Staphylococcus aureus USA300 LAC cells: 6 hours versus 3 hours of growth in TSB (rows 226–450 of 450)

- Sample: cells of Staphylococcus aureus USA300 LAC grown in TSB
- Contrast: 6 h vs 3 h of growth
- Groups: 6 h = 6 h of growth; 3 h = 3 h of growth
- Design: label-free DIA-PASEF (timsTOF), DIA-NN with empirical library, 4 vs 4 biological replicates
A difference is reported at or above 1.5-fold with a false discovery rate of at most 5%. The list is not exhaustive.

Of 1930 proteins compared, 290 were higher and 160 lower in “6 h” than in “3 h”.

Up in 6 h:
Serine-aspartate repeat family protein, SdrH (sdrH) [A0A0H2XFX3]: 2.6×, 4/4 agree; Uncharacterized lipoprotein SAUSA300_0414 (SAUSA300_0414) [Q2FJK1]: 2.5×, 4/4 agree; N-acetylmuramoyl-L-alanine amidase domain protein (SAUSA300_2579) [A0A0H2XI01]: 2.5×, 4/4 agree; Alanine dehydrogenase 2 (ald2) [Q2FG29]: 2.5×, 4/4 agree; Signal transduction protein TRAP (SAUSA300_2543) [A0A0H2XEL3]: 2.5×, 4/4 agree; Putative long chain fatty acid-CoA ligase VraA (SAUSA300_0181) [A0A0H2XH05]: 2.5×, 4/4 agree; Gluconate permease (gntP) [A0A0H2XES1]: 2.5×, 4/4 agree; Aconitate hydratase (acnA) [A0A0H2XKH5]: 2.5×, 4/4 agree; Alcohol dehydrogenase, zinc-containing (SAUSA300_0055) [A0A0H2XI08]: 2.5×, 4/4 agree; Iron-sulfur cluster repair protein ScdA (scdA) [Q2FK11]: 2.5×, 4/4 agree; Fumarate hydratase class II (fumC) [A0A0H2XEK9]: 2.5×, 4/4 agree; triacylglycerol lipase (SAUSA300_0320) [A0A0H2XI72]: 2.5×, 4/4 agree; Transposon-related protein (SAUSA300_1479) [A0A0H2XKI5]: 2.5×, 4/4 agree; Alpha,alpha-phosphotrehalase (treC) [A0A0H2XEH0]: 2.4×, 4/4 agree; Serine protease SplB (splB) [Q2FFT0]: 2.4×, 4/4 agree; Methylated-DNA--protein-cysteine methyltransferase (SAUSA300_2485) [A0A0H2XFW8]: 2.4×, 4/4 agree; Putative 2-hydroxyacid dehydrogenase SAUSA300_2254 (SAUSA300_2254) [Q2FEI9]: 2.4×, 4/4 agree; Anion transporter family protein (SAUSA300_0676) [A0A0H2XFJ2]: 2.4×, 4/4 agree; 4,4'-diapophytoene synthase (crtM) [Q2FDU5]: 2.4×, 4/4 agree; Uncharacterized protein (SAUSA300_0172) [A0A0H2XGJ8]: 2.3×, 4/4 agree; L-serine dehydratase (sdaAA) [A0A0H2XIJ0]: 2.3×, 4/4 agree; Uncharacterized leukocidin-like protein 2 (SAUSA300_1975) [Q2FFA2]: 2.3×, 4/4 agree.
Panton-Valentine leukocidin, LukS-PV (lukS-PV) [A0A0H2XI46]: 2.3×, 4/4 agree; Oxidoreductase, short chain dehydrogenase/reductase family (SAUSA300_2275) [A0A0H2XK08]: 2.3×, 4/4 agree; Large ribosomal subunit protein uL10 (rplJ) [Q2FJA1]: 2.3×, 4/4 agree; Luciferase-like domain-containing protein (SAUSA300_0339) [A0A0H2XGT1]: 2.3×, 4/4 agree; Rhamnogalacturonase A/B/Epimerase-like pectate lyase domain-containing protein (SAUSA300_1898) [A0A0H2XFB5]: 2.2×, 4/4 agree; Pyridoxamine 5'-phosphate oxidase N-terminal domain-containing protein (SAUSA300_2327) [A0A0H2XJH3]: 2.2×, 4/4 agree; Large ribosomal subunit protein bL17 (rplQ) [Q2FER6]: 2.2×, 4/4 agree; Putative urea amidolyase (SAUSA300_1565) [A0A0H2XG79]: 2.2×, 4/4 agree; Universal stress protein family (SAUSA300_0067) [A0A0H2XKH6]: 2.2×, 4/4 agree; Deoxyribose-phosphate aldolase (deoC) [A0A0H2XFP3]: 2.2×, 4/4 agree; Putative N-acetyltransferase (SAUSA300_2631) [A0A0H2XIG4]: 2.2×, 4/4 agree; nitric oxide dioxygenase (SAUSA300_0234) [A0A0H2XKK6]: 2.2×, 4/4 agree; Catalase (katA) [Q2FH99]: 2.2×, 4/4 agree; succinate dehydrogenase (sdhB) [A0A0H2XHE6]: 2.2×, 4/4 agree; L-serine deaminase (sdaAB) [A0A0H2XGD2]: 2.2×, 4/4 agree; Ornithine carbamoyltransferase (arcB) [A0A0H2XIR5]: 2.2×, 4/4 agree; Putative universal stress protein SAUSA300_1656 (SAUSA300_1656) [Q2FG28]: 2.2×, 4/4 agree; Urease subunit gamma (ureA) [Q2FEK5]: 2.2×, 4/4 agree; 4,4'-diapophytoene desaturase (4,4'-diaponeurosporene-forming) (crtN) [Q2FDU6]: 2.1×, 4/4 agree; Lantibiotic epidermin biosynthesis protein EpiB (epiB) [A0A0H2XJF2]: 2.1×, 4/4 agree; DUF985 domain-containing protein (SAUSA300_0656) [A0A0H2XI13]: 2.1×, 3/3 agree; Glycine betaine/carnitine/choline transport system permease (opuCd) [A0A0H2XFR2]: 2.1×, 4/4 agree.
FAD/NAD(P)-binding Rossmann fold Superfamily (SAUSA300_0394) [A0A0H2XHY2]: 2.1×, 4/4 agree; succinate dehydrogenase (sdhA) [A0A0H2XHU1]: 2.1×, 4/4 agree; 5-formyltetrahydrofolate cyclo-ligase (SAUSA300_1510) [A0A0H2XE16]: 2.1×, 4/4 agree; Acetyltransferase family protein (SAUSA300_2460) [A0A0H2XEP7]: 2.1×, 4/4 agree; FMN-dependent NADPH-azoreductase (SAUSA300_0340) [A0A0H2XJZ0]: 2.1×, 4/4 agree; Transcriptional repressor, ArsR family (arsR) [A0A0H2XG84]: 2.1×, 4/4 agree; Putative lipid kinase SAUSA300_0711 (SAUSA300_0711) [Q2FIR4]: 2×, 4/4 agree; Copper chaperone CopZ (copZ) [Q2FDU9]: 2×, 4/4 agree; Alcohol dehydrogenase (adh) [Q2FJ31]: 2×, 4/4 agree; Organic hydroperoxide resistance protein-like (SAUSA300_0786) [Q2FIJ2]: 2×, 4/4 agree; Succinate--CoA ligase [ADP-forming] subunit beta (sucC) [Q2FHJ3]: 2×, 4/4 agree; ATP-dependent Clp protease ATP-binding subunit ClpL (clpL) [Q2FDV8]: 2×, 4/4 agree; Succinate--CoA ligase [ADP-forming] subunit alpha (sucD) [A0A0H2XIE1]: 2×, 4/4 agree; Nickel import system permease protein NikC (nikC) [Q2FH56]: 2×, 4/4 agree; Urease accessory protein UreG (ureG) [Q2FEK0]: 2×, 4/4 agree; Pseudouridine-5'-phosphate glycosidase (psuG) [A0A0H2XJC6]: 2×, 4/4 agree; 2,3-bisphosphoglycerate-dependent phosphoglycerate mutase (gpmA) [Q2FE81]: 2×, 4/4 agree; Uncharacterized protein (SAUSA300_1744) [A0A0H2XK67]: 2×, 4/4 agree; Na+-translocating membrane potential-generating system MpsC domain-containing protein (SAUSA300_0178) [A0A0H2XFK5]: 2×, 4/4 agree; Transcriptional antiterminator, BglG family (SAUSA300_0333) [A0A0H2XGW6]: 1.9×, 4/4 agree; Type VII secretion system extracellular protein A (esxA) [A0A0H2XI99]: 1.9×, 4/4 agree; Formimidoylglutamase (hutG) [Q2FEG2]: 1.9×, 4/4 agree.
5-oxoprolinase subunit A (pxpA) [Q2FGC1]: 1.9×, 4/4 agree; Carbamate kinase 2 (arcC2) [Q2FDM7]: 1.9×, 4/4 agree; Succinate dehydrogenase, cytochrome b-558 subunit (sdhC) [A0A0H2XGN2]: 1.9×, 4/4 agree; Glutamate-1-semialdehyde 2,1-aminomutase 2 (hemL2) [Q2FFN1]: 1.9×, 4/4 agree; Epimerase family protein SAUSA300_0753 (SAUSA300_0753) [Q2FIM4]: 1.9×, 4/4 agree; Urease subunit alpha (ureC) [Q2FEK3]: 1.9×, 4/4 agree; Putative lysophospholipase (SAUSA300_0070) [A0A0H2XHZ1]: 1.9×, 4/4 agree; Oxidoreductase, aldo/keto reductase family (SAUSA300_1728) [A0A0H2XII4]: 1.9×, 4/4 agree; FAD-dependent urate hydroxylase HpyO/Asp monooxygenase CreE-like FAD/NAD(P)-binding domain-containing protein (SAUSA300_1716) [A0A0H2XIT6]: 1.9×, 4/4 agree; Carboxyltransferase domain-containing protein (SAUSA300_1566) [A0A0H2XFM5]: 1.9×, 4/4 agree; ABC transporter, substrate-binding protein (SAUSA300_0231) [A0A0H2XGI8]: 1.8×, 4/4 agree; Glyoxalase family protein (SAUSA300_2461) [A0A0H2XI94]: 1.8×, 4/4 agree; Serine protease (sspA) [A0A0H2XFC3]: 1.8×, 4/4 agree; Alpha-keto-acid decarboxylase (ipdC) [A0A0H2XEM7]: 1.8×, 4/4 agree; Staphopain A (SAUSA300_1890) [A0A0H2XEH7]: 1.8×, 4/4 agree; Uncharacterized protein (SAUSA300_2378) [A0A0H2XIB2]: 1.8×, 4/4 agree; Alcohol dehydrogenase, zinc-containing (SAUSA300_2147) [A0A0H2XIR0]: 1.8×, 4/4 agree; Antiholin-like protein LrgA (lrgA) [Q2FK08]: 1.8×, 4/4 agree; Putative glycerophosphoryl diester phosphodiesterase (SAUSA300_0030) [A0A0H2XH22]: 1.8×, 4/4 agree; Antigen, 67 kDa (SAUSA300_0108) [A0A0H2XHW2]: 1.8×, 4/4 agree; Uncharacterized oxidoreductase SAUSA300_2422 (SAUSA300_2422) [Q2FE21]: 1.8×, 4/4 agree; Uncharacterized protein (SAUSA300_0668) [A0A0H2XG53]: 1.8×, 4/4 agree.
Putative membrane protein (SAUSA300_1135) [A0A0H2XHP3]: 1.8×, 4/4 agree; Bifunctional protein FolD (folD) [Q2FI15]: 1.8×, 4/4 agree; DinB-like domain-containing protein (SAUSA300_2626) [A0A0H2XDW9]: 1.8×, 4/4 agree; Alkyl hydroperoxide reductase C (ahpC) [Q2FJN4]: 1.8×, 4/4 agree; Uncharacterized protein SAUSA300_1248 (SAUSA300_1248) [Q2FH83]: 1.8×, 4/4 agree; Uncharacterized peptidase SAUSA300_1654 (SAUSA300_1654) [Q2FG30]: 1.8×, 4/4 agree; Glyoxalase family protein (SAUSA300_0338) [A0A0H2XJG1]: 1.8×, 4/4 agree; Peptide ABC transporter, permease protein (SAUSA300_0201) [A0A0H2XEQ5]: 1.8×, 4/4 agree; Uncharacterized hydrolase SAUSA300_2518 (SAUSA300_2518) [Q2FDS6]: 1.8×, 4/4 agree; Transcriptional regulator, PadR family (SAUSA300_2625) [A0A0H2XG94]: 1.8×, 4/4 agree; Peptidase, M20/M25/M40 family (SAUSA300_1460) [A0A0H2XFJ9]: 1.8×, 4/4 agree; YtxH domain-containing protein (SAUSA300_1698) [A0A0H2XFG6]: 1.7×, 4/4 agree; Putative dipeptidase SAUSA300_1697 (SAUSA300_1697) [Q2FFY7]: 1.7×, 4/4 agree; Superoxide dismutase [Mn/Fe] 2 (sodM) [Q2FKC6]: 1.7×, 4/4 agree; Transcriptional regulatory protein WalR (walR) [Q2FKN8]: 1.7×, 4/4 agree; Glycerol-3-phosphate transporter (glpT) [A0A0H2XKL1]: 1.7×, 4/4 agree; Acyl carrier protein (acpP) [Q2FHK6]: 1.7×, 4/4 agree; Amidohydrolase family protein (SAUSA300_2517) [A0A0H2XGH4]: 1.7×, 4/4 agree; DJ-1/PfpI domain-containing protein (SAUSA300_1856) [A0A0H2XHR8]: 1.7×, 4/4 agree; UPF0297 protein SAUSA300_1574 (SAUSA300_1574) [Q2FGA9]: 1.7×, 4/4 agree; thioredoxin-dependent peroxiredoxin (SAUSA300_1844) [A0A0H2XHS7]: 1.7×, 4/4 agree; Sce7725 family protein (SAUSA300_0198) [A0A0H2XFU2]: 1.7×, 4/4 agree.
ABC transporter, substrate-binding protein (SAUSA300_0618) [A0A0H2XI48]: 1.7×, 4/4 agree; Carboxymuconolactone decarboxylase-like domain-containing protein (SAUSA300_2418) [A0A0H2XGT6]: 1.7×, 4/4 agree; D-lactate dehydrogenase (SAUSA300_2496) [A0A0H2XJ90]: 1.7×, 4/4 agree; Thioesterase (SAUSA300_2294) [A0A0H2XHL9]: 1.7×, 4/4 agree; Aminotransferase (SAUSA300_2497) [A0A0H2XFY9]: 1.7×, 4/4 agree; Uncharacterized protein (SAUSA300_1180) [A0A0H2XH27]: 1.7×, 4/4 agree; Putative thioredoxin (SAUSA300_1690) [A0A0H2XGN7]: 1.7×, 4/4 agree; YdhG-like domain-containing protein (SAUSA300_2394) [A0A0H2XKF5]: 1.7×, 4/4 agree; Ribulokinase (araB) [Q2FJ88]: 1.7×, 4/4 agree; N-acetylmuramoyl-L-alanine amidase sle1 (sle1) [Q2FJH7]: 1.7×, 4/4 agree; Uncharacterized protein (SAUSA300_pUSA010004) [A0A0H2XKN2]: 1.7×, 4/4 agree; Transcriptional regulatory protein SrrA (srrA) [A0A0H2XI68]: 1.7×, 4/4 agree; Anaerobic ribonucleotide reductase, large subunit (nrdD) [A0A0H2XG23]: 1.7×, 4/4 agree; Mannitol-1-phosphate 5-dehydrogenase (mtlD) [Q2FEX4]: 1.7×, 4/4 agree; Probable copper-transporting P-type ATPase B (copB) [Q2FKI2]: 1.6×, 4/4 agree; Heme A synthase (ctaA) [Q2FHW5]: 1.6×, 4/4 agree; Transcriptional regulator, MarR family (SAUSA300_2459) [A0A0H2XHV0]: 1.6×, 4/4 agree; Putative homoserine O-acetyltransferase (SAUSA300_0012) [A0A0H2XFU8]: 1.6×, 4/4 agree; Putative lipoprotein (SAUSA300_0079) [A0A0H2XFS1]: 1.6×, 4/4 agree; DUF4352 domain-containing protein (SAUSA300_1740) [A0A0H2XGK8]: 1.6×, 4/4 agree; Panton-Valentine leukocidin, LukF-PV (lukF-PV) [A0A0H2XFK0]: 1.6×, 4/4 agree; Mannitol-specific phosphotransferase enzyme IIA component (mtlA) [A0A0H2XGP6]: 1.6×, 4/4 agree.
UPF0312 protein SAUSA300_2620 (SAUSA300_2620) [Q2FDH4]: 1.6×, 4/4 agree; DUF697 domain-containing protein (SAUSA300_0982) [A0A0H2XEX3]: 1.6×, 4/4 agree; Aromatic amino acid beta-eliminating lyase/threonine aldolase domain-containing protein (SAUSA300_1214) [A0A0H2XIC2]: 1.6×, 4/4 agree; HTH deoR-type domain-containing protein (SAUSA300_2261) [A0A0H2XI51]: 1.6×, 4/4 agree; Uncharacterized hydrolase SAUSA300_1291 (SAUSA300_1291) [Q2FH40]: 1.6×, 4/4 agree; ABC transporter, ATP-binding protein (SAUSA300_2103) [A0A0H2XFV4]: 1.6×, 4/4 agree; Formate dehydrogenase (SAUSA300_0179) [A0A0H2XFP0]: 1.6×, 4/4 agree; General stress protein 20U (dps) [A0A0H2XK48]: 1.6×, 4/4 agree; Trehalose operon repressor (treR) [A0A0H2XE82]: 1.6×, 4/4 agree; Capsular polysaccharide biosynthesis protein Cap5A (cap5A) [A0A0H2XFT7]: 1.6×, 4/4 agree; DUF393 domain-containing protein (SAUSA300_2093) [A0A0H2XHE0]: 1.6×, 4/4 agree; GAF domain-containing protein (SAUSA300_2339) [A0A0H2XKD5]: 1.6×, 4/4 agree; TIGR01741 family protein (SAUSA300_0293) [A0A0H2XHM6]: 1.6×, 4/4 agree; Uncharacterized protein (SAUSA300_0767) [A0A0H2XFY7]: 1.6×, 4/4 agree; Putative transcriptional regulator (SAUSA300_2106) [A0A0H2XI57]: 1.6×, 4/4 agree; FMN-dependent NADPH-azoreductase (SAUSA300_0590) [A0A0H2XDU3]: 1.6×, 4/4 agree; DUF2273 domain-containing protein (SAUSA300_2143) [A0A0H2XI20]: 1.6×, 4/4 agree; Uncharacterized protein (SAUSA300_2209) [A0A0H2XGP0]: 1.6×, 4/4 agree; Glucosamine-6-phosphate isomerase (SAUSA300_1804) [A0A0H2XH52]: 1.6×, 4/4 agree; 6-phospho-beta-glucosidase (bglA) [A0A0H2XH86]: 1.6×, 4/4 agree; Putative aldehyde dehydrogenase (SAUSA300_2076) [Q2FF06]: 1.6×, 4/4 agree; Clumping factor A (clfA) [A0A0H2XG16]: 1.6×, 4/4 agree.
Phosphoglucomutase (pgcA) [Q2FE11]: 1.6×, 4/4 agree; Putative pyridoxal phosphate-dependent acyltransferase (SAUSA300_0535) [A0A0H2XJW8]: 1.6×, 4/4 agree; Glycosyl transferase, group 1 family protein (SAUSA300_0550) [A0A0H2XGN0]: 1.6×, 4/4 agree; Small ribosomal subunit protein bS1 (rpsA) [A0A0H2XIC6]: 1.6×, 4/4 agree; Glycerol uptake facilitator (glpF) [A0A0H2XFG7]: 1.6×, 4/4 agree; Cobalamin synthesis protein/P47K family protein (SAUSA300_0673) [A0A0H2XH85]: 1.6×, 4/4 agree; CBS domain pair protein (SAUSA300_1524) [A0A0H2XEM9]: 1.6×, 4/4 agree; NAD-dependent protein deacetylase (cobB) [A0A0H2XID9]: 1.5×, 4/4 agree; Glutamyl-aminopeptidase (SAUSA300_1691) [A0A0H2XJ82]: 1.5×, 4/4 agree; Molybdopterin molybdenumtransferase (moeA) [A0A0H2XF86]: 1.5×, 4/4 agree; DUF1641 domain-containing protein (SAUSA300_2257) [A0A0H2XKB1]: 1.5×, 4/4 agree; Uncharacterized protein (SAUSA300_0639) [A0A0H2XIM3]: 1.5×, 4/4 agree; Urease accessory protein UreF (ureF) [Q2FEK1]: 1.5×, 4/4 agree; Transcriptional regulator CtsR (ctsR) [Q2FJB8]: 1.5×, 4/4 agree; N-acetylglucosamine-6-phosphate deacetylase (nagA) [A0A0H2XGG9]: 1.5×, 4/4 agree; NAD(P)-binding domain-containing protein (SAUSA300_2097) [A0A0H2XJE5]: 1.5×, 4/4 agree; 4'-phosphopantetheinyl transferase superfamily protein (SAUSA300_0182) [A0A0H2XG80]: 1.5×, 4/4 agree; Zinc-type alcohol dehydrogenase-like protein (SAUSA300_2146) [A0A0H2XEE2]: 1.5×, 4/4 agree; Thioesterase domain-containing protein (SAUSA300_1247) [A0A0H2XFE3]: 1.5×, 4/4 agree; Putative glutamyl aminopeptidase (SAUSA300_1261) [A0A0H2XI69]: 1.5×, 4/4 agree; Sucrose operon repressor (scrR) [A0A0H2XI49]: 1.5×, 4/4 agree; LysR family regulatory protein (gltC) [A0A0H2XGH0]: 1.5×, 4/4 agree.
L-lactate permease (SAUSA300_2313) [A0A0H2XGA6]: 1.5×, 4/4 agree.

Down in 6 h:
Na+/H+ antiporter family protein (SAUSA300_2273) [A0A0H2XHM4]: 1.6×, 4/4 agree; Ribonuclease HII (rnhB) [Q2FHJ4]: 1.6×, 4/4 agree; CAP domain-containing protein (SAUSA300_1236) [A0A0H2XEI1]: 1.6×, 4/4 agree; Argininosuccinate synthase (argG) [Q2FIB4]: 1.6×, 4/4 agree; Putative iron compound ABC transporter, ATP-binding protein (SAUSA300_0720) [A0A0H2XFV3]: 1.6×, 2/2 agree; Acetyltransferase, GNAT family (SAUSA300_1312) [A0A0H2XFM8]: 1.6×, 4/4 agree; YozC (SAUSA300_1303) [A0A0H2XH03]: 1.6×, 4/4 agree; Peptide ABC transporter, ATP-binding protein (SAUSA300_0200) [A0A0H2XI71]: 1.6×, 4/4 agree; Multidrug resistance protein A, drug resistance transporter (SAUSA300_2299) [A0A0H2XF16]: 1.6×, 4/4 agree; tRNA (Adenine-N(1))-methyltransferase (SAUSA300_1520) [A0A0H2XE57]: 1.6×, 4/4 agree; Protein DltD (dltD) [A0A0H2XH34]: 1.6×, 4/4 agree; Conserved virulence factor C (cvfC) [Q2FH09]: 1.6×, 4/4 agree; Metallo-beta-lactamase domain-containing protein (SAUSA300_1505) [A0A0H2XDD9]: 1.6×, 4/4 agree; Energy-coupling factor transporter transmembrane protein EcfT (ecfT) [A0A0H2XFR1]: 1.6×, 4/4 agree; Quinolone resistance protein NorB (SAUSA300_2298) [A0A0H2XJ69]: 1.6×, 4/4 agree; Toprim domain protein (SAUSA300_0794) [A0A0H2XKE5]: 1.6×, 4/4 agree; Pseudouridine synthase (SAUSA300_1699) [A0A0H2XGU2]: 1.6×, 4/4 agree; Putative transporter (SAUSA300_2417) [A0A0H2XI65]: 1.6×, 4/4 agree; 5'-nucleotidase family protein (SAUSA300_0025) [A0A0H2XI02]: 1.6×, 4/4 agree; Ribonuclease M5 (rnmV) [A0A0H2XGL4]: 1.6×, 4/4 agree; Iron compound ABC transporter, iron compound-binding protein (SAUSA300_2136) [A0A0H2XEB0]: 1.6×, 4/4 agree; Monooxygenase family protein (SAUSA300_2255) [A0A0H2XIU2]: 1.6×, 4/4 agree.
Membrane protein insertase YidC (yidC) [Q2FF36]: 1.6×, 4/4 agree; Glutamine synthetase repressor (glnR) [A0A0H2XEP9]: 1.6×, 4/4 agree; Putative membrane protein (SAUSA300_0273) [A0A0H2XGN4]: 1.5×, 4/4 agree; ATP phosphoribosyltransferase regulatory subunit (hisZ) [Q2FDI1]: 1.5×, 3/3 agree; Uracil permease (pyrP) [A0A0H2XFJ8]: 1.5×, 4/4 agree; Tagatose-6-phosphate kinase (fruB) [A0A0H2XHH7]: 1.5×, 4/4 agree; Putative lipoprotein (SAUSA300_0663) [A0A0H2XGB5]: 1.5×, 4/4 agree; Spermidine/putrescine import ATP-binding protein PotA (potA) [Q2FHY1]: 1.5×, 4/4 agree; Probable tRNA sulfurtransferase (thiI) [Q2FG23]: 1.5×, 4/4 agree; Isoprenylcysteine carboxyl methyltransferase family protein (SAUSA300_0215) [A0A0H2XFV0]: 1.5×, 4/4 agree; Polysaccharide biosynthesis protein (SAUSA300_0482) [A0A0H2XI36]: 1.5×, 4/4 agree; ABC transporter, ATP-binding protein (SAUSA300_2453) [A0A0H2XHT0]: 1.5×, 4/4 agree; ATP-dependent DNA helicase (pcrA) [A0A0H2XF75]: 1.5×, 4/4 agree; Serine-aspartate repeat-containing protein E (sdrE) [Q2FJ77]: 1.5×, 4/4 agree; tRNA-2-methylthio-N(6)-dimethylallyladenosine synthase (miaB) [Q2FHE6]: 1.5×, 4/4 agree; lysostaphin (SAUSA300_2162) [A0A0H2XH18]: 1.5×, 4/4 agree; GMP synthase [glutamine-hydrolyzing] (guaA) [Q2FJM5]: 1.5×, 4/4 agree; Glycolytic operon regulator (SAUSA300_0755) [A0A0H2XJN3]: 1.5×, 4/4 agree; ABC transporter, permease protein (SAUSA300_0176) [A0A0H2XGU9]: 1.5×, 4/4 agree; Transporter gate domain protein (SAUSA300_2133) [A0A0H2XFJ7]: 1.5×, 4/4 agree; DUF1398 domain-containing protein (SAUSA300_0349) [A0A0H2XGL5]: 1.5×, 4/4 agree; YggT family protein (SAUSA300_1084) [A0A0H2XHT5]: 1.5×, 4/4 agree.
Siderophore biosynthesis protein, IucA/IucC family (SAUSA300_0122) [A0A0H2XIH1]: 1.5×, 4/4 agree; Putative lipoprotein (SAUSA300_0175) [A0A0H2XJJ1]: 1.5×, 4/4 agree; Perfringolysin O regulator protein (pfoR) [A0A0H2XIE4]: 1.5×, 4/4 agree; Cell-division initiation protein (SAUSA300_0485) [A0A0H2XFQ2]: 1.5×, 4/4 agree.